# SLC6A11, Transporter in Sus scrofa

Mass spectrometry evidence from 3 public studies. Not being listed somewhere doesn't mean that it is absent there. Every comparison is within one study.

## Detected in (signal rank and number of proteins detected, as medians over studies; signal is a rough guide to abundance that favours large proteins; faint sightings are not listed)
cerebral cortex; #1500 of 4600 (1 study)
caudate nucleus; #1800 of 5100 (1 study)
liver; #2100 of 5600 (1 study)
pituitary gland; #2500 of 6400 (1 study)